== Rattus norvegicus Cpe, Carboxypeptidase E ==

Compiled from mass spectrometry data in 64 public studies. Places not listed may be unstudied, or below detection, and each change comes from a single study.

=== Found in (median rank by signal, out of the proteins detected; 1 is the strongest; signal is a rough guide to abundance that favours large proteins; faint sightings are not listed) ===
  neurointermediate lobe of pituitary; rank 18 of 7400 (2 studies, 14 to 22)
  INS-1E cells; rank 76 of 6300 (2 studies, 68 to 85)
  INS-1 cells; rank 74 of 5000 (1 study)
  cerebrospinal fluid; rank 88 of 730 (2 studies, 75 to 100)
  amygdala; rank 43 of 76 (1 study)
  dorsal striatum; rank 43 of 66 (1 study)
  prefrontal cortex; rank 45 of 64 (1 study)
  hypothalamus; rank 52 of 77 (1 study)
  INS-1 832/13 cells; rank 350 of 3200 (1 study)
  medial amygdala; rank 570 of 4500 (1 study)
  hippocampus; rank 630 of 4200 (10 studies, middle half 580 to 700)
  nucleus accumbens; rank 660 of 4600 (3 studies, 44 to 830)
  lateral septum; rank 740 of 3800 (1 study)
  frontal cortex; rank 950 of 5800 (2 studies, 510 to 1400)
  cortical neurons; rank 730 of 3300 (2 studies, 670 to 780)
  visual cortex; rank 580 of 1900 (1 study)
  right atrium; rank 1000 of 5700 (1 study)
  left atrium; rank 1100 of 5600 (1 study)
  neocortex; rank 910 of 3300 (1 study)
  bronchoalveolar lavage fluid; rank 530 of 1100 (1 study)
  brain; rank 1000 of 3200 (9 studies, middle half 890 to 1300)
  PC12 cells; rank 1200 of 3600 (1 study)
  spinal cord; rank 1700 of 5500 (4 studies, 790 to 2800)
  spinal dorsal horn; rank 980 of 1700 (1 study)
  cardiomyocytes; rank 1900 of 4000 (3 studies, 1700 to 2700)
  heart; rank 2700 of 5500 (2 studies, 2400 to 2900)
  cardiac fibroblasts; rank 1900 of 2800 (1 study)
  cerebral cortex; rank 2300 of 3900 (1 study)
  medial prefrontal cortex; rank 2500 of 4500 (1 study)
  trigeminal ganglion; rank 2800 of 4800 (1 study)
  atrial cardiomyocytes; rank 2700 of 4400 (1 study)
  cerebellar white matter; rank 3300 of 4900 (1 study)
  cerebellum molecular layer; rank 3600 of 5100 (1 study)
  bone marrow mesenchymal stromal cells; rank 4300 of 7300 (1 study)

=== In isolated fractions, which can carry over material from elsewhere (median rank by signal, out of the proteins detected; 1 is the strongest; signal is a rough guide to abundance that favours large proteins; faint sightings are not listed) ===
  INS-1E cells, membranes; rank 22 of 9300 (1 study)
  neonatal ventricular myocytes, culture medium; rank 69 of 620 (1 study)
  INS-1E cells, nucleus; rank 270 of 9300 (1 study)
  frontal cortex, synaptosomes; rank 350 of 6700 (1 study)
  cultured neurons, membranes; rank 260 of 2300 (1 study)
  INS-1E cells, cytoplasm; rank 540 of 6800 (1 study)
  hippocampus, synaptoneurosomes; rank 440 of 3800 (1 study)
  brain, synaptic vesicles; rank 470 of 3200 (1 study)
  hippocampus, synaptosomes; rank 390 of 2100 (1 study)
  prefrontal cortex, cytosol; rank 300 of 1200 (2 studies, 300 to 310)
  L6 myoblasts, membranes; rank 1600 of 6200 (1 study)

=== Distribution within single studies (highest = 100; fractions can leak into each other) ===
  left atrium 100, right atrium 91, right ventricle 3, left ventricle 3
  fractions of INS-1E cells: membranes 100, whole 53, nucleus 36, cytoplasm 12

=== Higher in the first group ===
  membrane-enriched fraction of rat L6 myoblast cell line differentiated into myotubes; 3 days of differentiation vs undifferentiated myoblasts: 1.5x (n=3)
  membrane-enriched fraction of rat L6 myoblast cell line differentiated into myotubes; 7-day myotubes vs undifferentiated myoblasts: 1.6x (n=3)

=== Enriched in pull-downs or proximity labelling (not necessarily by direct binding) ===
  streptavidin pull-downs of pacSph-labelled sphingolipid-protein complexes from Sgpl1-knockout rat Ins1E cells; UV crosslinking vs no UV, after pacSph labelling: 6x (n=4, technical repeats)

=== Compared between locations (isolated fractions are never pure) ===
  femoral bone tissue of rats; defect callus with scaffold vs contralateral bone, non-diabetic rats, 21 days: 2.2x lower (n=4)
  femoral bone tissue of rats; defect callus with scaffold vs contralateral bone, diabetic rats, 21 days: 1.6x lower (n=4)
  Rattus norvegicus INS-1E cells; cytoplasm vs total lysate: 5.5x lower (n=3)
  Rattus norvegicus INS-1E cells; membrane fraction vs total lysate: 1.5x higher (n=3)
  Rattus norvegicus INS-1E cells; nucleus vs total lysate: 1.6x lower (n=3)
  heart tissue of rats; left atrium vs left ventricle: 21x higher (n=3)
  Rattus norvegicus; liver vs brain: quantified only in brain (n=8, technical repeats)
  heart tissue of rats; right atrium vs right ventricle: 27x higher (n=3)